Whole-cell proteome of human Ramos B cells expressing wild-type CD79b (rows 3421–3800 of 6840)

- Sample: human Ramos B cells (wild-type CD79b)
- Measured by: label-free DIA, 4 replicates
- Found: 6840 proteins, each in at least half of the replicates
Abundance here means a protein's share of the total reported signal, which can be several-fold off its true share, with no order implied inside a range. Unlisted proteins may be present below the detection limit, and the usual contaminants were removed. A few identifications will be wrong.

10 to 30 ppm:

| Gene | Protein id | Protein |
| --- | --- | --- |
| AAAS | Q9NRG9 | Aladin |
| ABCB10 | Q9NRK6 | ATP-binding cassette sub-family B member 10, mitochondrial |
| ACAA1 | P09110 | 3-ketoacyl-CoA thiolase, peroxisomal |
| ADAM17 | P78536 | Disintegrin and metalloproteinase domain-containing protein 17 |
| ADNP | Q9H2P0 | Activity-dependent neuroprotector homeobox protein |
| ADRM1 | Q16186 | Proteasomal ubiquitin receptor ADRM1 |
| AFG2A | Q8NB90 | ATPase family gene 2 protein homolog A |
| AGO3 | Q9H9G7 | Protein argonaute-3 |
| AGPAT1 | Q99943 | 1-acyl-sn-glycerol-3-phosphate acyltransferase alpha |
| AK6 | Q9Y3D8 | Adenylate kinase isoenzyme 6 |
| ALG1 | Q9BT22 | Chitobiosyldiphosphodolichol beta-mannosyltransferase |
| ALOX5 | P09917 | Polyunsaturated fatty acid 5-lipoxygenase |
| AMFR | Q9UKV5 | E3 ubiquitin-protein ligase AMFR |
| ANKHD1 | Q8IWZ3 | Ankyrin repeat and KH domain-containing protein 1 |
| ANKMY2 | Q8IV38 | Ankyrin repeat and MYND domain-containing protein 2 |
| APBB2 | Q92870 | Amyloid beta precursor protein binding family B member 2 |
| ARFGEF1 | Q9Y6D6 | Brefeldin A-inhibited guanine nucleotide-exchange protein 1 |
| ARHGAP35 | Q9NRY4 | Rho GTPase-activating protein 35 |
| ARHGAP9 | R4GN15 | Rho GTPase activating protein 9 |
| ARID1B | Q8NFD5 | AT-rich interactive domain-containing protein 1B |
| ARIH2 | O95376 | E3 ubiquitin-protein ligase ARIH2 |
| ARMH3 | Q5T2E6 | Armadillo-like helical domain-containing protein 3 |
| ATG7 | O95352 | Ubiquitin-like modifier-activating enzyme ATG7 |
| ATM | Q13315 | Serine-protein kinase ATM |
| ATP6V0A1 | Q93050 | V-type proton ATPase 116 kDa subunit a 1 |
| BAZ1A | Q9NRL2 | Bromodomain adjacent to zinc finger domain protein 1A |
| BCAS3 | Q9H6U6 | BCAS3 microtubule associated cell migration factor |
| BDH1 | Q02338 | D-beta-hydroxybutyrate dehydrogenase, mitochondrial |
| BLM | P54132 | RecQ-like DNA helicase BLM |
| BNIP2 | Q12982 | BCL2/adenovirus E1B 19 kDa protein-interacting protein 2 |
| BOP1 | Q14137 | Ribosome biogenesis protein BOP1 |
| BRAT1 | Q6PJG6 | Integrator complex assembly factor BRAT1 |
| BRD7 | Q9NPI1 | Bromodomain-containing protein 7 |
| BRIP1 | Q9BX63 | Fanconi anemia group J protein |
| BUD31 | P41223 | Protein BUD31 homolog |
| C2orf49 | Q9BVC5 | Ashwin |
| CAMK2G | Q13555 | Calcium/calmodulin-dependent protein kinase type II subunit gamma |
| CARD11 | Q9BXL7 | Caspase recruitment domain-containing protein 11 |
| CBX4 | O00257 | E3 SUMO-protein ligase CBX4 |
| CC2D1B | Q5T0F9 | Coiled-coil and C2 domain-containing protein 1B |
| CCS | O14618 | Copper chaperone for superoxide dismutase |
| CD63 | P08962 | CD63 antigen |
| CD72 | P21854 | B-cell differentiation antigen CD72 |
| CDC20 | Q12834 | Cell division cycle protein 20 homolog |
| CDCA5 | Q96FF9 | Sororin |
| CDK12 | Q9NYV4 | Cyclin-dependent kinase 12 |
| CDK5RAP1 | Q96SZ6 | Mitochondrial tRNA methylthiotransferase CDK5RAP1 |
| CDK5RAP2 | A0A8I5KXG0 | CDK5 regulatory subunit-associated protein 2 |
| CEP128 | Q6ZU80 | Centrosomal protein of 128 kDa |
| CEP250 | Q9BV73 | Centrosome-associated protein CEP250 |
| CERT1 | Q9Y5P4 | Ceramide transfer protein |
| CFAP20 | Q9Y6A4 | Cilia- and flagella-associated protein 20 |
| CFAP97 | Q9P2B7 | Cilia- and flagella-associated protein 97 |
| CHMP1B | Q7LBR1 | Charged multivesicular body protein 1b |
| CHMP2B | Q9UQN3 | Charged multivesicular body protein 2b |
| CHP1 | Q99653 | Calcineurin B homologous protein 1 |
| CLN6 | Q9NWW5 | Ceroid-lipofuscinosis neuronal protein 6 |
| CLP1 | Q92989 | Polyribonucleotide 5'-hydroxyl-kinase Clp1 |
| CNBP | P62633 | CCHC-type zinc finger nucleic acid binding protein |
| CNOT6L | Q96LI5 | CCR4-NOT transcription complex subunit 6-like |
| CNPY4 | Q8N129 | Protein canopy homolog 4 |
| COMT | A0A7I2V370 | Catechol O-methyltransferase |
| COQ9 | O75208 | Ubiquinone biosynthesis protein COQ9, mitochondrial |
| COX7C | P15954 | Cytochrome c oxidase subunit 7C, mitochondrial |
| CPTP | Q5TA50 | Ceramide-1-phosphate transfer protein |
| CRYZL1 | O95825 | Quinone oxidoreductase-like protein 1 |
| CSTF2T | Q9H0L4 | Cleavage stimulation factor subunit 2 tau variant |
| CSTF3 | Q12996 | Cleavage stimulation factor subunit 3 |
| CUL5 | Q93034 | Cullin-5 |
| CUX1 | P39880 | Homeobox protein cut-like 1 |
| CXADR | P78310 | Coxsackievirus and adenovirus receptor |
| CYB5R1 | Q9UHQ9 | NADH-cytochrome b5 reductase 1 |
| DAP | P51397 | Death-associated protein 1 |
| DCAF8 | Q5TAQ9 | DDB1- and CUL4-associated factor 8 |
| DCP1A | Q9NPI6 | mRNA-decapping enzyme 1A |
| DCTN6 | O00399 | Dynactin subunit 6 |
| DCUN1D5 | Q9BTE7 | DCN1-like protein 5 |
| DDX10 | Q13206 | Probable ATP-dependent RNA helicase DDX10 |
| DDX31 | Q9H8H2 | ATP-dependent DNA helicase DDX31 |
| DENND4A | Q7Z401 | C-myc promoter-binding protein |
| DGKA | P23743 | Diacylglycerol kinase alpha |
| DGUOK | Q16854 | Deoxyguanosine kinase, mitochondrial |
| DHRS4 | Q9BTZ2 | Dehydrogenase/reductase SDR family member 4 |
| DNAAF10 | Q96MX6 | Dynein axonemal assembly factor 10 |
| DNAJC21 | Q5F1R6 | DnaJ homolog subfamily C member 21 |
| DNMT3B | Q9UBC3 | DNA (cytosine-5)-methyltransferase 3B |
| DPY19L1 | A0A1B0GW05 | Dpy-19 like C-mannosyltransferase 1 |
| DSN1 | Q9H410 | Kinetochore-associated protein DSN1 homolog |
| DTD2 | Q96FN9 | D-aminoacyl-tRNA deacylase 2 |
| DTX1 | Q86Y01 | E3 ubiquitin-protein ligase DTX1 |
| DUSP12 | Q9UNI6 | Dual specificity protein phosphatase 12 |
| EAF1 | Q96JC9 | ELL-associated factor 1 |
| EARS2 | Q5JPH6 | Nondiscriminating glutamyl-tRNA synthetase EARS2, mitochondrial |
| ECD | O95905 | Protein ecdysoneless homolog |
| ECHDC1 | Q9NTX5 | Ethylmalonyl-CoA decarboxylase |
| EIF1AD | E9PLI6 | Probable RNA-binding protein EIF1AD |
| ELL3 | Q9HB65 | RNA polymerase II elongation factor ELL3 |
| ELOA | Q14241 | Elongin-A |
| ENPP4 | Q9Y6X5 | Bis(5'-adenosyl)-triphosphatase ENPP4 |
| EPS15 | A0A994J5A3 | Epidermal growth factor receptor pathway substrate 15 |
| ETFDH | Q16134 | Electron transfer flavoprotein-ubiquinone oxidoreductase, mitochondrial |
| EXOC8 | Q8IYI6 | Exocyst complex component 8 |
| EXOSC8 | Q96B26 | Exosome complex component RRP43 |
| F8A1 | P23610 | 40-kDa huntingtin-associated protein |
| FAM111B | Q6SJ93 | Serine protease FAM111B |
| FAM193A | A0A1B0GVL4 | Family with sequence similarity 193 member A |
| FANCE | A0A8Q3WL50 | FA complementation group E |
| FAR1 | Q8WVX9 | Fatty acyl-CoA reductase 1 |
| FBXO3 | Q9UK99 | F-box only protein 3 |
| FCHO1 | O14526 | F-BAR domain only protein 1 |
| FEZ2 | Q9UHY8 | Fasciculation and elongation protein zeta-2 |
| FOXK2 | Q01167 | Forkhead box protein K2 |
| FRA10AC1 | Q70Z53 | Protein FRA10AC1 |
| FYTTD1 | Q96QD9 | UAP56-interacting factor |
| GADD45GIP1 | Q8TAE8 | Large ribosomal subunit protein mL64 |
| GALNT1 | Q10472 | Polypeptide N-acetylgalactosaminyltransferase 1 |
| GCLM | P48507 | Glutamate--cysteine ligase regulatory subunit |
| GDE1 | Q9NZC3 | Glycerophosphodiester phosphodiesterase 1 |
| GEMIN8 | Q9NWZ8 | Gem-associated protein 8 |
| GFM2 | Q969S9 | Ribosome-releasing factor 2, mitochondrial |
| GHDC | Q8N2G8 | GH3 domain-containing protein |
| GMNN | O75496 | Geminin |
| GOLGA7 | Q7Z5G4 | Golgin subfamily A member 7 |
| GPBP1 | Q86WP2 | Vasculin |
| GPR89A/GPR89B | B7ZAQ6 | Golgi pH regulator A |
| GPS2 | Q13227 | G protein pathway suppressor 2 |
| GSK3B | P49841 | Glycogen synthase kinase-3 beta |
| GTF2A2 | P52657 | Transcription initiation factor IIA subunit 2 |
| GTF3C1 | Q12789 | General transcription factor 3C polypeptide 1 |
| GTF3C2 | Q8WUA4 | General transcription factor 3C polypeptide 2 |
| GUF1 | Q8N442 | Translation factor GUF1, mitochondrial |
| H2AC4/H2AC25/H2AC6 | P04908 | Histone H2A type 1-B/E |
| HDAC6 | Q9UBN7 | Protein deacetylase HDAC6 |
| HDAC8 | Q9BY41 | Histone deacetylase 8 |
| HEATR5B | Q9P2D3 | HEAT repeat-containing protein 5B |
| HECTD3 | Q5T447 | E3 ubiquitin-protein ligase HECTD3 |
| HERC2 | O95714 | E3 ubiquitin-protein ligase HERC2 |
| HK1 | P19367 | Hexokinase-1 |
| HMG20B | Q9P0W2 | SWI/SNF-related matrix-associated actin-dependent regulator of chromatin subfamily E member 1-related |
| HMGCL | P35914 | Hydroxymethylglutaryl-CoA lyase, mitochondrial |
| HOXB4 | P17483 | Homeobox protein Hox-B4 |
| IFIH1 | Q9BYX4 | Interferon-induced helicase C domain-containing protein 1 |
| IGSF8 | Q969P0 | Immunoglobulin superfamily member 8 |
| ILK | Q13418 | Scaffold protein ILK |
| INTS1 | Q8N201 | Integrator complex subunit 1 |
| INTS11 | Q5TA45 | Integrator complex subunit 11 |
| INTS13 | Q9NVM9 | Integrator complex subunit 13 |
| INTS2 | Q9H0H0 | Integrator complex subunit 2 |
| INTS7 | Q9NVH2 | Integrator complex subunit 7 |
| INTS9 | Q9NV88 | Integrator complex subunit 9 |
| IRF2 | P14316 | Interferon regulatory factor 2 |
| IRF3 | Q14653 | Interferon regulatory factor 3 |
| ISOC2 | Q96AB3 | Isochorismatase domain-containing protein 2 |
| JAK3 | P52333 | Tyrosine-protein kinase JAK3 |
| KANK2 | Q63ZY3 | KN motif and ankyrin repeat domain-containing protein 2 |
| KCMF1 | Q9P0J7 | E3 ubiquitin-protein ligase KCMF1 |
| KIF15 | Q9NS87 | Kinesin-like protein KIF15 |
| KIN | O60870 | DNA/RNA-binding protein KIN17 |
| KLF13 | Q9Y2Y9 | Krueppel-like factor 13 |
| KLHL18 | O94889 | Kelch-like protein 18 |
| KLHL36 | Q8N4N3 | Kelch-like protein 36 |
| KLHL6 | Q8WZ60 | Kelch-like protein 6 |
| KMT2D | O14686 | Histone-lysine N-methyltransferase 2D |
| KNL1 | Q8NG31 | Outer kinetochore KNL1 complex subunit KNL1 |
| L2HGDH | Q9H9P8 | L-2-hydroxyglutarate dehydrogenase, mitochondrial |
| LAMTOR4 | Q0VGL1 | Ragulator complex protein LAMTOR4 |
| LCLAT1 | Q6UWP7 | Lysocardiolipin acyltransferase 1 |
| LGALS9 | O00182 | Galectin-9 |
| LHPP | Q9H008 | Phospholysine phosphohistidine inorganic pyrophosphate phosphatase |
| LIMK1 | P53667 | LIM domain kinase 1 |
| LLGL1 | Q15334 | Lethal(2) giant larvae protein homolog 1 |
| LMO7 | E9PMS6 | LIM domain 7 |
| LSM1 | O15116 | U6 snRNA-associated Sm-like protein LSm1 |
| LUC7L | Q9NQ29 | Putative RNA-binding protein Luc7-like 1 |
| MACO1 | Q8N5G2 | Macoilin |
| MAP4K5 | Q9Y4K4 | Mitogen-activated protein kinase kinase kinase kinase 5 |
| MAVS | Q7Z434 | Mitochondrial antiviral-signaling protein |
| MCRS1 | Q96EZ8 | Microspherule protein 1 |
| MCU | Q8NE86 | Calcium uniporter protein, mitochondrial |
| MED12 | Q93074 | Mediator of RNA polymerase II transcription subunit 12 |
| MIOS | Q9NXC5 | GATOR2 complex protein MIOS |
| MLF2 | Q15773 | Myeloid leukemia factor 2 |
| MORC2 | Q9Y6X9 | ATPase MORC2 |
| MRPL10 | Q7Z7H8 | Large ribosomal subunit protein uL10m |
| MRPL18 | Q9H0U6 | Large ribosomal subunit protein uL18m |
| MRPL30 | Q8TCC3 | Large ribosomal subunit protein uL30m |
| MRPL45 | Q9BRJ2 | Large ribosomal subunit protein mL45 |
| MRPL53 | Q96EL3 | Large ribosomal subunit protein mL53 |
| MRPL54 | Q6P161 | Large ribosomal subunit protein mL54 |
| MSH3 | P20585 | DNA mismatch repair protein Msh3 |
| MT-ND5 | P03915 | NADH-ubiquinone oxidoreductase chain 5 |
| MTFR1L | Q9H019 | Mitochondrial fission regulator 1-like |
| MYO5A | Q9Y4I1 | Unconventional myosin-Va |
| NAA20 | P61599 | N-alpha-acetyltransferase 20 |
| NAAA | Q02083 | N-acylethanolamine-hydrolyzing acid amidase |
| NCAPD3 | P42695 | Condensin-2 complex subunit D3 |
| NCAPG2 | Q86XI2 | Condensin-2 complex subunit G2 |
| NCAPH2 | Q6IBW4 | Condensin-2 complex subunit H2 |
| NCOA7 | Q8NI08 | Nuclear receptor coactivator 7 |
| NDOR1 | Q9UHB4 | NADPH-dependent diflavin oxidoreductase 1 |
| NEDD4 | P46934 | E3 ubiquitin-protein ligase NEDD4 |
| NELFA | Q9H3P2 | Negative elongation factor A |
| NEURL4 | Q96JN8 | Neuralized-like protein 4 |
| NFAT5 | O94916 | Nuclear factor of activated T-cells 5 |
| NKIRAS2 | Q9NYR9 | NF-kappa-B inhibitor-interacting Ras-like protein 2 |
| NLE1 | Q9NVX2 | Notchless protein homolog 1 |
| NME3 | Q13232 | Nucleoside diphosphate kinase 3 |
| NOL9 | Q5SY16 | Polynucleotide 5'-hydroxyl-kinase NOL9 |
| NRF1 | Q16656 | Nuclear respiratory factor 1 |
| NUP133 | Q8WUM0 | Nuclear pore complex protein Nup133 |
| NUTF2 | P61970 | Nuclear transport factor 2 |
| OCIAD2 | Q56VL3 | OCIA domain-containing protein 2 |
| OMA1 | Q96E52 | Metalloendopeptidase OMA1, mitochondrial |
| ORC4 | O43929 | Origin recognition complex subunit 4 |
| PAK1IP1 | Q9NWT1 | p21-activated protein kinase-interacting protein 1 |
| PARN | O95453 | Poly(A)-specific ribonuclease PARN |
| PDCL | Q13371 | Phosducin-like protein |
| PDE12 | Q6L8Q7 | 2',5'-phosphodiesterase 12 |
| PDGFD | Q9GZP0 | Platelet-derived growth factor D |
| PDPR | Q8NCN5 | Pyruvate dehydrogenase phosphatase regulatory subunit, mitochondrial |
| PEA15 | Q15121 | Astrocytic phosphoprotein PEA-15 |
| PEX14 | O75381 | Peroxisomal membrane protein PEX14 |
| PEX3 | P56589 | Peroxisomal biogenesis factor 3 |
| PFDN1 | O60925 | Prefoldin subunit 1 |
| PFKFB3 | A0A1W2PR17 | 6-phosphofructo-2-kinase/fructose-2,6-biphosphatase 3 |
| PHF10 | S5FZ81 | PHD finger protein 10 |
| PI4KA | P42356 | Phosphatidylinositol 4-kinase alpha |
| PI4KB | Q9UBF8 | Phosphatidylinositol 4-kinase beta |
| PIGS | Q96S52 | GPI-anchor transamidase component PIGS |
| PIK3R4 | Q99570 | Phosphoinositide 3-kinase regulatory subunit 4 |
| PNKP | Q96T60 | Bifunctional polynucleotide phosphatase/kinase |
| PNPLA6 | Q8IY17 | Patatin-like phospholipase domain-containing protein 6 |
| POLE2 | P56282 | DNA polymerase epsilon subunit 2 |
| POLR1A | O95602 | DNA-directed RNA polymerase I subunit RPA1 |
| POLR2E | P19388 | DNA-directed RNA polymerases I, II, and III subunit RPABC1 |
| POLR3D | P05423 | DNA-directed RNA polymerase III subunit RPC4 |
| POP7 | O75817 | Ribonuclease P protein subunit p20 |
| PRKCE | Q02156 | Protein kinase C epsilon type |
| PRMT7 | Q9NVM4 | Protein arginine N-methyltransferase 7 |
| PRORP | O15091 | Mitochondrial ribonuclease P catalytic subunit |
| PRR12 | Q9ULL5 | Proline-rich protein 12 |
| PRRC2B | Q5JSZ5 | Protein PRRC2B |
| PRUNE1 | Q86TP1 | Exopolyphosphatase PRUNE1 |
| PSD4 | Q8NDX1 | PH and SEC7 domain-containing protein 4 |
| PSMG4 | Q5JS54 | Proteasome assembly chaperone 4 |
| PTPN23 | Q9H3S7 | Tyrosine-protein phosphatase non-receptor type 23 |
| PTPN9 | P43378 | Tyrosine-protein phosphatase non-receptor type 9 |
| PURA | Q00577 | Transcriptional activator protein Pur-alpha |
| PURB | Q96QR8 | Transcriptional regulator protein Pur-beta |
| QTRT1 | Q9BXR0 | Queuine tRNA-ribosyltransferase catalytic subunit 1 |
| QTRT2 | Q9H974 | Queuine tRNA-ribosyltransferase accessory subunit 2 |
| R3HDM4 | Q96D70 | R3H domain-containing protein 4 |
| RAB25 | P57735 | Ras-related protein Rab-25 |
| RAB37 | Q96AX2 | Ras-related protein Rab-37 |
| RAB39B | Q96DA2 | Ras-related protein Rab-39B |
| RAB4B | P61018 | Ras-related protein Rab-4B |
| RABAC1 | Q9UI14 | Prenylated Rab acceptor protein 1 |
| RAD21 | O60216 | Double-strand-break repair protein rad21 homolog |
| RALGAPB | Q86X10 | Ral GTPase-activating protein subunit beta |
| RANBP9 | Q96S59 | Ran-binding protein 9 |
| RANGRF | Q9HD47 | Ran guanine nucleotide release factor |
| RBIS | Q8N0T1 | Ribosomal biogenesis factor |
| RBM22 | Q9NW64 | Pre-mRNA-splicing factor RBM22 |
| RBM38 | Q9H0Z9 | RNA-binding protein 38 |
| RBX1 | P62877 | E3 ubiquitin-protein ligase RBX1 |
| RFT1 | Q96AA3 | Man(5)GlcNAc(2)-PP-dolichol translocation protein RFT1 |
| RIMOC1 | A6NDU8 | RAB7A-interacting MON1-CCZ1 complex subunit 1 |
| RIPOR2 | A0A2R8YEE0 | RHO family interacting cell polarization regulator 2 |
| RLIG1 | Q8N999 | RNA ligase 1 |
| RMI2 | Q96E14 | RecQ-mediated genome instability protein 2 |
| RNF114 | Q9Y508 | E3 ubiquitin-protein ligase RNF114 |
| RNF138 | Q8WVD3 | E3 ubiquitin-protein ligase RNF138 |
| RNF14 | Q9UBS8 | E3 ubiquitin-protein ligase RNF14 |
| RSBN1L | Q6PCB5 | Lysine-specific demethylase RSBN1L |
| RSRC2 | Q7L4I2 | Arginine/serine-rich coiled-coil protein 2 |
| RWDD4 | Q6NW29 | RWD domain-containing protein 4 |
| RXRB | P28702 | Retinoic acid receptor RXR-beta |
| SCYL1 | Q96KG9 | N-terminal kinase-like protein |
| SDHD | O14521 | Succinate dehydrogenase [ubiquinone] cytochrome b small subunit, mitochondrial |
| SEC24A | O95486 | Protein transport protein Sec24A |
| SEC24B | O95487 | Protein transport protein Sec24B |
| SEMA4A | Q9H3S1 | Semaphorin-4A |
| SESN1 | Q9Y6P5 | Sestrin-1 |
| SETD3 | Q86TU7 | Actin-histidine N-methyltransferase |
| SFN | P31947 | 14-3-3 protein sigma |
| SHKBP1 | Q8TBC3 | SH3KBP1-binding protein 1 |
| SIK3 | H0Y4E8 | non-specific serine/threonine protein kinase |
| SIKE1 | Q9BRV8 | Suppressor of IKBKE 1 |
| SIPA1 | Q96FS4 | Signal-induced proliferation-associated protein 1 |
| SLAMF6 | Q96DU3 | SLAM family member 6 |
| SLC25A46 | Q96AG3 | Mitochondrial outer membrane protein SLC25A46 |
| SLC38A1 | Q9H2H9 | Sodium-coupled neutral amino acid symporter 1 |
| SLC38A5 | Q8WUX1 | Sodium-coupled neutral amino acid transporter 5 |
| SMYD3 | Q9H7B4 | Histone-lysine N-methyltransferase SMYD3 |
| SNCAIP | Q9Y6H5 | Synphilin-1 |
| SNF8 | Q96H20 | Vacuolar-sorting protein SNF8 |
| SNIP1 | Q8TAD8 | Smad nuclear-interacting protein 1 |
| SNTB2 | Q13425 | Beta-2-syntrophin |
| SNX15 | Q9NRS6 | Sorting nexin-15 |
| SOS1 | Q07889 | Son of sevenless homolog 1 |
| SPECC1 | Q5M775 | Cytospin-B |
| SPOUT1 | Q5T280 | 28S rRNA (uridine-N(3))-methyltransferase |
| SRA1 | Q9HD15 | Steroid receptor RNA activator 1 |
| STIM2 | Q9P246 | Stromal interaction molecule 2 |
| STX10 | O60499 | Syntaxin-10 |
| SYF2 | O95926 | Pre-mRNA-splicing factor SYF2 |
| SYT11 | Q9BT88 | Synaptotagmin-11 |
| TAF6L | Q9Y6J9 | TAF6-like RNA polymerase II p300/CBP-associated factor-associated factor 65 kDa subunit 6L |
| TAOK1 | Q7L7X3 | Serine/threonine-protein kinase TAO1 |
| TATDN2 | Q93075 | 3'-5' RNA nuclease TATDN2 |
| TBC1D22A | Q8WUA7 | TBC1 domain family member 22A |
| TBC1D2B | Q9UPU7 | TBC1 domain family member 2B |
| TCF4 | E9PH57 | Transcription factor 4 |
| TCIRG1 | Q13488 | V-type proton ATPase 116 kDa subunit a 3 |
| TIPIN | Q9BVW5 | TIMELESS-interacting protein |
| TJP2 | Q9UDY2 | Tight junction protein 2 |
| TMEM11 | P17152 | Transmembrane protein 11, mitochondrial |
| TMEM192 | Q8IY95 | Transmembrane protein 192 |
| TMEM41B | Q5BJD5 | Transmembrane protein 41B |
| TRAPPC6B | Q86SZ2 | Trafficking protein particle complex subunit 6B |
| TRIM65 | Q6PJ69 | E3 ubiquitin-protein ligase TRIM65 |
| TRIP12 | A0A994J4J0 | E3 ubiquitin-protein ligase |
| TRMU | O75648 | Mitochondrial tRNA-specific 2-thiouridylase 1 |
| TRPT1 | Q86TN4 | tRNA 2'-phosphotransferase 1 |
| TSC2 | P49815 | Tuberin |
| TSEN34 | Q9BSV6 | tRNA-splicing endonuclease subunit Sen34 |
| TST | Q16762 | Thiosulfate sulfurtransferase |
| TTC33 | Q6PID6 | Tetratricopeptide repeat protein 33 |
| TTI2 | Q6NXR4 | TELO2-interacting protein 2 |
| TUT7 | Q5VYS8 | Terminal uridylyltransferase 7 |
| TYK2 | P29597 | Non-receptor tyrosine-protein kinase TYK2 |
| UBASH3B | Q8TF42 | Ubiquitin-associated and SH3 domain-containing protein B |
| UBE2G2 | P60604 | Ubiquitin-conjugating enzyme E2 G2 |
| UBE2Q1 | Q7Z7E8 | Ubiquitin-conjugating enzyme E2 Q1 |
| UBE4A | Q14139 | Ubiquitin conjugation factor E4 A |
| UBQLN2 | Q9UHD9 | Ubiquilin-2 |
| UBXN6 | Q9BZV1 | UBX domain-containing protein 6 |
| UFSP2 | Q9NUQ7 | Ufm1-specific protease 2 |
| UNC119 | Q13432 | Protein unc-119 homolog A |
| UQCC2 | Q9BRT2 | Ubiquinol-cytochrome c reductase complex assembly factor 2 |
| USP24 | Q9UPU5 | Ubiquitin carboxyl-terminal hydrolase 24 |
| USP39 | Q53GS9 | Ubiquitin carboxyl-terminal hydrolase 39 |
| USP8 | P40818 | Ubiquitin carboxyl-terminal hydrolase 8 |
| UTP18 | Q9Y5J1 | U3 small nucleolar RNA-associated protein 18 homolog |
| UTP20 | O75691 | Small subunit processome component 20 homolog |
| UTP6 | Q9NYH9 | U3 small nucleolar RNA-associated protein 6 homolog |
| UTRN | P46939 | Utrophin |
| UXT | Q9UBK9 | Protein UXT |
| VPS33B | Q9H267 | Vacuolar protein sorting-associated protein 33B |
| VPS51 | Q9UID3 | Vacuolar protein sorting-associated protein 51 homolog |
| VTI1B | Q9UEU0 | Vesicle transport through interaction with t-SNAREs homolog 1B |
| WDR4 | P57081 | tRNA (guanine-N(7)-)-methyltransferase non-catalytic subunit WDR4 |
| WDR41 | Q9HAD4 | WD repeat-containing protein 41 |
| WDR43 | Q15061 | WD repeat-containing protein 43 |
| WDR45 | Q9Y484 | WD repeat domain phosphoinositide-interacting protein 4 |
| WDR7 | Q9Y4E6 | WD repeat-containing protein 7 |
| WDR81 | Q562E7 | WD repeat-containing protein 81 |
| WDR91 | A4D1P6 | WD repeat-containing protein 91 |
| WRNIP1 | Q96S55 | ATPase WRNIP1 |
| XIAP | P98170 | E3 ubiquitin-protein ligase XIAP |
| XPC | Q01831 | DNA repair protein complementing XP-C cells |
| XPO6 | Q96QU8 | Exportin-6 |
| XRN1 | Q8IZH2 | 5'-3' exoribonuclease 1 |
| XXYLT1 | Q8NBI6 | Xyloside xylosyltransferase 1 |
| YEATS4 | O95619 | YEATS domain-containing protein 4 |
| YKT6 | O15498 | Synaptobrevin homolog YKT6 |
| YTHDC1 | Q96MU7 | YTH domain-containing protein 1 |
| ZC3H12D | A2A288 | Probable ribonuclease ZC3H12D |
| ZC3H13 | Q5T200 | Zinc finger CCCH domain-containing protein 13 |
| ZC3H18 | E7ERS3 | Zinc finger CCCH-type containing 18 |
| ZC3H8 | Q8N5P1 | Zinc finger CCCH domain-containing protein 8 |
| ZC3HC1 | Q86WB0 | Zinc finger C3HC-type protein 1 |
| ZCCHC17 | Q9NP64 | Zinc finger CCHC domain-containing protein 17 |
| ZFP91 | Q96JP5 | E3 ubiquitin-protein ligase ZFP91 |
| ZNF121 | P58317 | Zinc finger protein 121 |
| ZNF277 | Q9NRM2 | Zinc finger protein 277 |
| ZNF609 | O15014 | Zinc finger protein 609 |
| ZNF668 | Q96K58 | Zinc finger protein 668 |
| ZNF672 | Q499Z4 | Zinc finger protein 672 |
| ZWILCH | Q9H900 | Protein zwilch homolog |